AARS1 (Alanine--tRNA ligase), Sus scrofa

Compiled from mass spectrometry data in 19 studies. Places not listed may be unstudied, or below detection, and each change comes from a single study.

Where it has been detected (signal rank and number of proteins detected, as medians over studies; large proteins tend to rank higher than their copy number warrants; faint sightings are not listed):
- anterior pituitary cells	rank 320 of 6400 (1 study)
- IPEC-J2 cells	rank 180 of 2000 (1 study)
- endometrium	rank 310 of 5100 (1 study)
- pituitary gland	rank 360 of 6400 (1 study)
- IPEC-J2 cells (Sus scrofa with Salmonella enterica)	rank 240 of 2100 (1 study)
- cerebral cortex	rank 370 of 4600 (1 study)
- caudate nucleus	rank 530 of 5100 (1 study)
- pancreas	rank 630 of 6000 (1 study)
- granulosa cells	rank 540 of 3100 (1 study)
- jejunum (Sus scrofa domesticus with Porcine epidemic diarrhea virus)	rank 390 of 1300 (1 study)
- longissimus dorsi muscle	rank 830 of 5100 (1 study)
- jejunum	rank 440 of 1300 (1 study)
- airway leukocytes	rank 610 of 2400 (1 study)
- liver	rank 860 of 3700 (2 studies, 790 to 930)
- lung	rank 710 of 2400 (1 study)
- lung lower lobe	rank 840 of 3200 (1 study)
- artery	rank 690 of 2100 (1 study)
- kidney	rank 870 of 3300 (1 study)
- vocal fold	rank 620 of 1600 (1 study)
- lung upper lobe	rank 850 of 2900 (1 study)
- lung	rank 1300 of 4600 (1 study)
- breast	rank 1000 of 2200 (1 study)
- skeletal muscle	rank 1400 of 3000 (1 study)
- heart left ventricle	rank 1600 of 3500 (1 study)

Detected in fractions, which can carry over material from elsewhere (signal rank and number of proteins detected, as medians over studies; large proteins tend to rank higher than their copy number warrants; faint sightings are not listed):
- artery, decellularized extracellular matrix	rank 730 of 2400 (1 study)